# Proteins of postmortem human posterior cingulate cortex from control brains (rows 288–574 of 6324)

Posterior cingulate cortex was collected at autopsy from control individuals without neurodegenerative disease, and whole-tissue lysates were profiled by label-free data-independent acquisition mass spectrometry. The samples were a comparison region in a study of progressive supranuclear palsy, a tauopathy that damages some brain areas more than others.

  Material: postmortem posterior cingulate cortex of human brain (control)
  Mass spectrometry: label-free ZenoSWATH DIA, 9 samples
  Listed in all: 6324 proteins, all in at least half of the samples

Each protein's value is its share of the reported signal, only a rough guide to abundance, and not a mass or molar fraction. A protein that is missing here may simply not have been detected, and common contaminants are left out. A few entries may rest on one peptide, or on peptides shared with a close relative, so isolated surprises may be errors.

Gene	Protein name	Amount (%)
AP2A1	AP-2 complex subunit alpha-1	0.07
ECHS1	Enoyl-CoA hydratase, mitochondrial	0.07
PHGDH	D-3-phosphoglycerate dehydrogenase	0.07
EEF1A1/EEF1A1P5	Elongation factor 1-alpha 1	0.07
ATP6V1H	V-type proton ATPase subunit H	0.069
PHB2	Prohibitin-2	0.068
IGHG2	Immunoglobulin heavy constant gamma 2	0.068
ABAT	4-aminobutyrate aminotransferase, mitochondrial	0.067
HNRNPA2B1	Heterogeneous nuclear ribonucleoproteins A2/B1	0.067
CLDN11	Claudin-11	0.067
SLC25A12	Electrogenic aspartate/glutamate antiporter SLC25A12, mitochondrial	0.067
MYO18A	Unconventional myosin-XVIIIa	0.067
ADD1	Alpha-adducin	0.067
GNAI1	Guanine nucleotide-binding protein G(i) subunit alpha-1	0.067
NEFH	Neurofilament heavy polypeptide	0.066
AK1	Adenylate kinase isoenzyme 1	0.066
SLC25A22	Mitochondrial glutamate carrier 1	0.066
MAP2	Microtubule-associated protein 2	0.066
ATP2B1	Plasma membrane calcium-transporting ATPase 1	0.066
NRAS	GTPase NRas	0.066
NDUFA10	NADH dehydrogenase [ubiquinone] 1 alpha subcomplex subunit 10, mitochondrial	0.066
MAOB	Amine oxidase [flavin-containing] B	0.066
TMOD2	Tropomodulin-2	0.066
RAB7A	Ras-related protein Rab-7a	0.066
PACSIN1	Protein kinase C and casein kinase substrate in neurons protein 1	0.065
DPYSL3	Dihydropyrimidinase-related protein 3	0.065
HBD	Hemoglobin subunit delta	0.065
SEPTIN8	Septin-8	0.065
CSRP1	Cysteine and glycine-rich protein 1	0.065
TALDO1	Transaldolase	0.064
REEP5	Receptor expression-enhancing protein 5	0.064
OGDH	2-oxoglutarate dehydrogenase complex component E1	0.064
MOBP	Myelin-associated oligodendrocyte basic protein	0.064
CA1	Carbonic anhydrase 1	0.063
HAPLN1	Hyaluronan and proteoglycan link protein 1	0.063
PLEC	Plectin	0.063
NEGR1	Neuronal growth regulator 1	0.063
HSPA12A	Heat shock 70 kDa protein 12A	0.063
SV2A	Synaptic vesicle glycoprotein 2A	0.063
PRPH	Peripherin	0.063
PFKP	ATP-dependent 6-phosphofructokinase, platelet type	0.062
ATP9A	Probable phospholipid-transporting ATPase IIA	0.062
CRYAB	Alpha-crystallin B chain	0.061
NNT	NAD(P) transhydrogenase, mitochondrial	0.061
ACTN4	Alpha-actinin-4	0.061
GSTP1	Glutathione S-transferase P	0.061
ANK2	Ankyrin-2	0.061
TLN2	Talin-2	0.061
HSPA5	Endoplasmic reticulum chaperone BiP	0.06
ARPC4	Actin-related protein 2/3 complex subunit 4	0.06
ACTA1	Actin, alpha skeletal muscle	0.06
C1QBP	Complement component 1 Q subcomponent-binding protein, mitochondrial	0.06
NCDN	Neurochondrin	0.06
ACAT1	Acetyl-CoA acetyltransferase, mitochondrial	0.06
ATP2B4	Plasma membrane calcium-transporting ATPase 4	0.06
NDUFA9	NADH dehydrogenase [ubiquinone] 1 alpha subcomplex subunit 9, mitochondrial	0.06
IMMT	MICOS complex subunit MIC60	0.06
HPCAL1	Hippocalcin-like protein 1	0.059
CYB5R3	NADH-cytochrome b5 reductase 3	0.059
HAGH	Hydroxyacylglutathione hydrolase, mitochondrial	0.059
NDUFV1	NADH dehydrogenase [ubiquinone] flavoprotein 1, mitochondrial	0.059
VCP	Transitional endoplasmic reticulum ATPase	0.059
GSTO1	Glutathione S-transferase omega-1	0.059
ADH5	Alcohol dehydrogenase class-3	0.058
IDH3B	Isocitrate dehydrogenase [NAD] subunit beta, mitochondrial	0.058
NDUFS2	NADH dehydrogenase [ubiquinone] iron-sulfur protein 2, mitochondrial	0.058
MT-ATP6	ATP synthase F(0) complex subunit a	0.058
RAB2A	Ras-related protein Rab-2A	0.058
GDA	Guanine deaminase	0.057
CAP1	Adenylyl cyclase-associated protein 1	0.057
FH	Fumarate hydratase, mitochondrial	0.057
CADM3	Cell adhesion molecule 3	0.057
PFN2	Profilin-2	0.057
MAP1A	Microtubule-associated protein 1A	0.057
SFXN1	Sideroflexin-1	0.057
RAB15	Ras-related protein Rab-15	0.056
DSTN	Destrin	0.056
PPP2CB	Serine/threonine-protein phosphatase 2A catalytic subunit beta isoform	0.056
HSPB1	Heat shock protein beta-1	0.055
ATL1	Atlastin-1	0.055
AKR1B1	Aldo-keto reductase family 1 member B1	0.055
OMG	Oligodendrocyte-myelin glycoprotein	0.055
ACTR1A	Alpha-centractin	0.055
NDRG4	Protein NDRG4	0.055
CNRIP1	CB1 cannabinoid receptor-interacting protein 1	0.055
ATP6AP1	V-type proton ATPase subunit S1	0.054
BSG	Basigin	0.054
VPS35	Vacuolar protein sorting-associated protein 35	0.054
NCAN	Neurocan core protein	0.054
SELENBP1	Methanethiol oxidase	0.053
NIPSNAP2	Protein NipSnap homolog 2	0.053
CPNE6	Copine-6	0.053
NDUFA13	NADH dehydrogenase [ubiquinone] 1 alpha subcomplex subunit 13	0.053
ALDH7A1	Alpha-aminoadipic semialdehyde dehydrogenase	0.053
GNG2	Guanine nucleotide-binding protein G(I)/G(S)/G(O) subunit gamma-2	0.053
CCT8	T-complex protein 1 subunit theta	0.053
PDXK	Pyridoxal kinase	0.052
ME3	NADP-dependent malic enzyme, mitochondrial	0.052
HADHB	Trifunctional enzyme subunit beta, mitochondrial	0.052
LSAMP	Limbic system-associated membrane protein	0.052
EPB41L1	Band 4.1-like protein 1	0.052
RAB11B	Ras-related protein Rab-11B	0.052
CYCS	Cytochrome c	0.052
UQCRQ	Cytochrome b-c1 complex subunit 8	0.051
CALM1/CALM2/CALM3	Calmodulin-1	0.051
GNAQ	Guanine nucleotide-binding protein G(q) subunit alpha	0.051
GPR37L1	G-protein coupled receptor 37-like 1	0.05
SERPINA1	Alpha-1-antitrypsin	0.05
PGRMC2	Membrane-associated progesterone receptor component 2	0.05
DYNC1H1	Cytoplasmic dynein 1 heavy chain 1	0.05
ATP6V1C1	V-type proton ATPase subunit C 1	0.05
APOD	Apolipoprotein D	0.049
RTN4	Reticulon-4	0.049
DNM1L	Dynamin-1-like protein	0.049
PDXP	Chronophin	0.049
CAND1	Cullin-associated NEDD8-dissociated protein 1	0.049
NPEPPS	Puromycin-sensitive aminopeptidase	0.049
NAXE	NAD(P)H-hydrate epimerase	0.048
MAPRE2	Microtubule-associated protein RP/EB family member 2	0.048
PRKACB	cAMP-dependent protein kinase catalytic subunit beta	0.048
SLC3A2	Amino acid transporter heavy chain SLC3A2	0.048
HINT1	Adenosine 5'-monophosphoramidase HINT1	0.048
ACTN1	Alpha-actinin-1	0.048
PSAT1	Phosphoserine aminotransferase	0.048
DDT	D-dopachrome decarboxylase	0.048
PFN1	Profilin-1	0.048
CANX	Calnexin	0.048
NDUFB3	NADH dehydrogenase [ubiquinone] 1 beta subcomplex subunit 3	0.048
SEPTIN9	Septin-9	0.048
PGD	6-phosphogluconate dehydrogenase, decarboxylating	0.048
GDAP1	Ganglioside-induced differentiation-associated protein 1	0.047
SDHA	Succinate dehydrogenase [ubiquinone] flavoprotein subunit, mitochondrial	0.047
PALM	Paralemmin-1	0.047
SDHB	Succinate dehydrogenase [ubiquinone] iron-sulfur subunit, mitochondrial	0.047
NRCAM	Neuronal cell adhesion molecule	0.046
LYNX1	Ly-6/neurotoxin-like protein 1	0.046
TXN	Thioredoxin	0.046
PRKAR2B	cAMP-dependent protein kinase type II-beta regulatory subunit	0.045
MTCH2	Mitochondrial carrier homolog 2	0.045
PPP3R1	Calcineurin subunit B type 1	0.045
DLG4	Disks large homolog 4	0.045
PAK1	Serine/threonine-protein kinase PAK 1	0.045
PCBP2	Poly(rC)-binding protein 2	0.045
HNRNPU	Heterogeneous nuclear ribonucleoprotein U	0.045
WDR1	WD repeat-containing protein 1	0.045
MAOA	Amine oxidase [flavin-containing] A	0.045
VAT1	Synaptic vesicle membrane protein VAT-1 homolog	0.045
OTUB1	Ubiquitin thioesterase OTUB1	0.045
CAMK2G	Calcium/calmodulin-dependent protein kinase type II subunit gamma	0.044
EEF2	Elongation factor 2	0.044
CNTNAP1	Contactin-associated protein 1	0.044
SYNPR	Synaptoporin	0.044
HNRNPK	Heterogeneous nuclear ribonucleoprotein K	0.044
MAP1LC3B2/MAP1LC3B	Microtubule-associated protein 1 light chain 3 beta 2	0.044
DPYSL5	Dihydropyrimidinase-related protein 5	0.043
OPCML	Opioid-binding protein/cell adhesion molecule	0.043
FABP5	Fatty acid-binding protein 5	0.043
USP5	Ubiquitin carboxyl-terminal hydrolase 5	0.043
HNRNPDL	Heterogeneous nuclear ribonucleoprotein D-like	0.043
SLC2A3	Solute carrier family 2, facilitated glucose transporter member 3	0.043
CD59	CD59 glycoprotein	0.043
SLC12A5	Solute carrier family 12 member 5	0.043
DCTN2	Dynactin subunit 2	0.042
ARPC2	Actin-related protein 2/3 complex subunit 2	0.042
LY6H	Lymphocyte antigen 6H	0.042
ARL6IP5	PRA1 family protein 3	0.042
L1CAM	Neural cell adhesion molecule L1	0.042
SCAMP5	Secretory carrier-associated membrane protein 5	0.042
SRI	Sorcin	0.042
ACOT13	Acyl-coenzyme A thioesterase 13	0.041
EEF1G	Elongation factor 1-gamma	0.041
AHCYL2	Adenosylhomocysteinase 3	0.041
TPP1	Tripeptidyl-peptidase 1	0.041
CLU	Clusterin	0.04
SLC8A2	Sodium/calcium exchanger 2	0.04
ATP2A2	Sarcoplasmic/endoplasmic reticulum calcium ATPase 2	0.04
PLLP	Plasmolipin	0.04
H2AC4/H2AC11/H2AC7/…	Histone H2A type 1-B/E	0.04
PCBP1	Poly(rC)-binding protein 1	0.04
TOMM70	Mitochondrial import receptor subunit TOM70	0.04
RAB35	Ras-related protein Rab-35	0.04
PAFAH1B1	Platelet-activating factor acetylhydrolase IB subunit beta	0.04
NAPG	Gamma-soluble NSF attachment protein	0.04
PTGDS	Prostaglandin-H2 D-isomerase	0.04
ARF1	ADP-ribosylation factor 1	0.04
HACD3	Very-long-chain (3R)-3-hydroxyacyl-CoA dehydratase 3	0.04
NDUFS3	NADH dehydrogenase [ubiquinone] iron-sulfur protein 3, mitochondrial	0.04
PGM1	Phosphoglucomutase-1	0.04
ALDH9A1	4-trimethylaminobutyraldehyde dehydrogenase	0.039
PGRMC1	Membrane-associated progesterone receptor component 1	0.039
LAMTOR1	Ragulator complex protein LAMTOR1	0.039
KBTBD11	Kelch repeat and BTB domain-containing protein 11	0.039
CAPZB	F-actin-capping protein subunit beta	0.038
NUTF2	Nuclear transport factor 2	0.038
CCT4	T-complex protein 1 subunit delta	0.038
DPP6	A-type potassium channel modulatory protein DPP6	0.038
PRKCB	Protein kinase C beta type	0.038
GPD1L	Glycerol-3-phosphate dehydrogenase 1-like protein	0.038
MAPK3	Mitogen-activated protein kinase 3	0.038
CADM4	Cell adhesion molecule 4	0.038
ERP44	Endoplasmic reticulum resident protein 44	0.038
RNH1	Ribonuclease inhibitor	0.038
NCL	Nucleolin	0.038
EPHX1	Epoxide hydrolase 1	0.038
CORO1A	Coronin-1A	0.037
CAP2	Adenylyl cyclase-associated protein 2	0.037
NDUFS7	NADH dehydrogenase [ubiquinone] iron-sulfur protein 7, mitochondrial	0.037
AUH	Methylglutaconyl-CoA hydratase, mitochondrial	0.037
BCAP31	B-cell receptor-associated protein 31	0.037
FGB	Fibrinogen beta chain	0.037
COX7A2L	Cytochrome c oxidase subunit 7A2-like, mitochondrial	0.037
GRHPR	Glyoxylate reductase/hydroxypyruvate reductase	0.037
GNG3	Guanine nucleotide-binding protein G(I)/G(S)/G(O) subunit gamma-3	0.037
PSD3	PH and SEC7 domain-containing protein 3	0.037
PRNP	Major prion protein	0.037
TPM3	Tropomyosin alpha-3 chain	0.037
HSPA2	Heat shock-related 70 kDa protein 2	0.037
TCP1	T-complex protein 1 subunit alpha	0.036
PHYHIPL	Phytanoyl-CoA hydroxylase-interacting protein-like	0.036
CCT5	T-complex protein 1 subunit epsilon	0.036
IGKC	Immunoglobulin kappa constant	0.036
FLOT1	Flotillin-1	0.036
PDIA3	Protein disulfide-isomerase A3	0.036
CYFIP2	Cytoplasmic FMR1-interacting protein 2	0.036
PURA	Transcriptional activator protein Pur-alpha	0.036
FARSB	Phenylalanine--tRNA ligase beta subunit	0.036
CADPS	Calcium-dependent secretion activator 1	0.036
APMAP	Adipocyte plasma membrane-associated protein	0.036
CCT6A	T-complex protein 1 subunit zeta	0.036
EIF5A	Eukaryotic translation initiation factor 5A-1	0.036
ARPC1A	Actin-related protein 2/3 complex subunit 1A	0.036
NME1	Nucleoside diphosphate kinase A	0.035
PAFAH1B2	Platelet-activating factor acetylhydrolase IB subunit alpha2	0.035
TF	Serotransferrin	0.035
GJA1	Gap junction alpha-1 protein	0.035
RPH3A	Rabphilin-3A	0.035
RPL7	Large ribosomal subunit protein uL30	0.035
IMPA1	Inositol monophosphatase 1	0.035
SNPH	Syntaphilin	0.035
TAB1	TGF-beta-activated kinase 1 and MAP3K7-binding protein 1	0.035
HSPA4	Heat shock 70 kDa protein 4	0.035
VAPA	Vesicle-associated membrane protein-associated protein A	0.035
MYADM	Myeloid-associated differentiation marker	0.035
MAP2K2	Dual specificity mitogen-activated protein kinase kinase 2	0.035
NAPA	Alpha-soluble NSF attachment protein	0.035
HADHA	Trifunctional enzyme subunit alpha, mitochondrial	0.035
AHCY	Adenosylhomocysteinase	0.035
SYNJ1	Synaptojanin-1	0.035
ATP6V1D	V-type proton ATPase subunit D	0.035
TMEM30A	Cell cycle control protein 50A	0.034
AK5	Adenylate kinase isoenzyme 5	0.034
FAM162A	Protein FAM162A	0.034
SEPTIN6	Septin-6	0.034
COX7A2	Cytochrome c oxidase subunit 7A2, mitochondrial	0.034
CAMK2D	Calcium/calmodulin-dependent protein kinase type II subunit delta	0.034
PHF24	PHD finger protein 24	0.033
CCT3	T-complex protein 1 subunit gamma	0.033
VPS11	Vacuolar protein sorting-associated protein 11 homolog	0.033
NIT1	Deaminated glutathione amidase	0.033
UGP2	UTP--glucose-1-phosphate uridylyltransferase	0.033
PTPA	Serine/threonine-protein phosphatase 2A activator	0.033
BIN1	Myc box-dependent-interacting protein 1	0.032
AP2A2	AP-2 complex subunit alpha-2	0.032
AGPAT5	1-acyl-sn-glycerol-3-phosphate acyltransferase epsilon	0.032
ACAA2	3-ketoacyl-CoA thiolase, mitochondrial	0.032
EHD3	EH domain-containing protein 3	0.032
FHL1	Four and a half LIM domains protein 1	0.032
ADD3	Gamma-adducin	0.032
MACROH2A1	Core histone macro-H2A.1	0.032
GNAS	Guanine nucleotide-binding protein G(s) subunit alpha isoforms XLas	0.032
APOE	Apolipoprotein E	0.032
LMNA	Prelamin-A/C	0.032
GPX4	Phospholipid hydroperoxide glutathione peroxidase GPX4	0.032
SARS1	Serine--tRNA ligase, cytoplasmic	0.032
CTNNB1	Catenin beta-1	0.032
CAMKV	CaM kinase-like vesicle-associated protein	0.032
VAT1L	Synaptic vesicle membrane protein VAT-1 homolog-like	0.031
DECR1	2,4-dienoyl-CoA reductase [(3E)-enoyl-CoA-producing], mitochondrial	0.031
ARPC3	Actin-related protein 2/3 complex subunit 3	0.031
AARS1	Alanine--tRNA ligase, cytoplasmic	0.031
ATP5ME	ATP synthase F(0) complex subunit e, mitochondrial	0.031
USP14	Ubiquitin carboxyl-terminal hydrolase 14	0.031
HNRNPD	Heterogeneous nuclear ribonucleoprotein D0	0.031
SFXN3	Sideroflexin-3	0.031
UBE2D2	Ubiquitin-conjugating enzyme E2 D2	0.031
NDUFV2	NADH dehydrogenase [ubiquinone] flavoprotein 2, mitochondrial	0.031
IGLC2/IGLC3	Immunoglobulin lambda constant 2	0.031